# FADS1, Fatty acid desaturase 1, Canis lupus [F1PZD7]

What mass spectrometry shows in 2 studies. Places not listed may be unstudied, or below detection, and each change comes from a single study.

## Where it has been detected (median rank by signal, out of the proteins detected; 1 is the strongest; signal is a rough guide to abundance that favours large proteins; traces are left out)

  endothelial colony-forming cells | rank 4600 of 7200 (1 study)

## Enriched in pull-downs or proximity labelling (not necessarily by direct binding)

  claudin 10b pull-down vs GFP alone [anti-GFP pull-downs from MDCK-C7 cells expressing tagged human claudins or GFP]: 2.5x (n=4)
  claudin 12 pull-down vs GFP alone [anti-GFP pull-downs from MDCK-C7 cells expressing tagged human claudins or GFP]: 2.3x (n=4)
  claudin 5 pull-down vs GFP alone [anti-GFP pull-downs from MDCK-C7 cells expressing tagged human claudins or GFP]: 2.4x (n=4)